Title: Putative oxidoreductase (BT_1433) in Bacteroides thetaiotaomicron

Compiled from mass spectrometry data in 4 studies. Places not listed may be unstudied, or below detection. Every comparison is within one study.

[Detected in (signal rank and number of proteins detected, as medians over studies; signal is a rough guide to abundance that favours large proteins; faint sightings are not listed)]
* cultured cells (Bacteroides thetaiotaomicron with Agathobacter rectalis): #260 of 2000 (1 study)
* cultured cells: #410 of 1900 (4 studies, 270 to 850)

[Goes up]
* egg-white protein vs glucose as sole carbon source [Bacteroides thetaiotaomicron VPI-5482 cultures in minimal medium]: 2.5× (n=3)
* mucin vs glucose as sole carbon source [Bacteroides thetaiotaomicron VPI-5482 cultures in minimal medium]: 2.9× (n=3)
* soy protein vs glucose as sole carbon source [Bacteroides thetaiotaomicron VPI-5482 cultures in minimal medium]: 2.7× (n=3)